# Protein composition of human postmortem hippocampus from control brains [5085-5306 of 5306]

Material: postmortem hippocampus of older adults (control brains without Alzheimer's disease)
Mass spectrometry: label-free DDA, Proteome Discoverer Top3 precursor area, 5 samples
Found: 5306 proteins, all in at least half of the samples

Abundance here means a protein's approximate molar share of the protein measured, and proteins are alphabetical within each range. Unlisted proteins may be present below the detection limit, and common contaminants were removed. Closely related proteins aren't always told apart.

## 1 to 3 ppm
ADAM17
ADCY6
ADSS1
AEBP1
AK6
ANKRD17
ARHGAP17
ARHGAP18
ARL6IP4
ARMCX2
ASH2L
BAG4
BBS9
BICD1
C7
CD93
CELF4
CMC1
CNNM3
CNOT11
COG4
COL21A1
DECR2
DHX38
EEPD1
FADS2
FASTKD5
FBXL2
FRZB
FUNDC2
GABRD
GRAMD1A
GRID2IP
GSG1L
GTF2F1
HMG20A
IL6ST
ITGAX
KANK3
KDM1A
KHDRBS2
KIF13A
KLHL11
LMBRD1
LRP4
LRRC1
MAGI3
MAP7D3
MAPKAP1
MAPT
MFN1
MIF4GD
MIGA1
MRPL28
MRRF
MTRF1L
NADSYN1
NICOL1
NYAP2
P4HA1
PALM3
PDE4DIP
PEX3
PIP5KL1
PLIN4
POLR1C
POLR2A
PRPF38B
PTGES
PTPRJ
QPCTL
RAC2
RAPGEF6
RASL12
RCHY1
RELL2
RELN
RGMA
RNF150
RNF41
RRP9
S100A16
SCAPER
SERPINF2
SFN
SLC19A1
SLC25A33
SLC25A44
SLC6A5
SRPK1
STEAP2
SUPT6H
TFB1M
TIMM21
TMOD3
TNFAIP8L3
TNRC6B
TPK1
TPMT
TRADD
TREX1
TRMT1
TSPYL5
TTC4
ULK3
USP35
VPS39
VWA1
WASH6P
XKR7
XPO4
ZC3H4

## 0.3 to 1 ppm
ABTB3
ACAD10
ACVR1C
AFAP1
ANKRD63
ANO4
ARFGAP3
ARHGAP45
ARHGEF40
ATN1
ATP9B
AZU1
BCL7A
CA5B
CACNA1I
CAPRIN2
CGNL1
COG7
COL3A1
COLEC12
CSMD3
DCUN1D3
DEFA3
DENND5A
DMD
DPH2
DPT
EIF4ENIF1
ELP6
EPB41L4B
EPHA6
EXD2
FLRT3
GOLGB1
GTPBP4
HLA-E
HRG
IGFBP7
IGHMBP2
ITGA9
KCNQ3
KCTD10
KIF13B
LAIR1
LRBA
MAGED1
MEF2A
MELTF
MGAT1
MGRN1
MPZ
MYO1F
MYOF
NGB
NIBAN1
NOTCH1
NPNT
NR2F1
OPRD1
OPRM1
OSBPL3
PDZRN3
PHF1
PLEK
PNPLA7
POLR1B
PPFIBP2
PPP1R3G
PPP4R3A
PRP4K
PRR18
PRTN3
RIGI
RING1
RNF31
RPS6KA4
RPS6KB1
SBSPON
SLC1A6
SLC2A14
SLC35F1
SLITRK2
SMARCA4
SPATA18
SPECC1L
SPTLC2
SSU72
STAG2
SUSD2
TBR1
TCEAL2
TCEAL4
TERF2
TM9SF2
TPBG
TRA2B
TRIP10
TUBB1
UNC13B
WDTC1
WNK3
XRN1
ZNF483

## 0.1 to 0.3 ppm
HDAC4
KNG1
LTBP3
NETO1
RTN4RL1
STK25
SYNE2